Title: Cricetulus griseus I79_012784 (Tubulin-folding cofactor B)

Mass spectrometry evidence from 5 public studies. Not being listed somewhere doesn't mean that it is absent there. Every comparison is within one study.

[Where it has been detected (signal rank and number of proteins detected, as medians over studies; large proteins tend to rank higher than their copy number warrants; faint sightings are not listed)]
CHO cells — no. 380 of 1100 (1 study)
CHO-K1 cells — no. 2000 of 4400 (3 studies, 1400 to 2000)
V79 cells — no. 1400 of 2200 (1 study)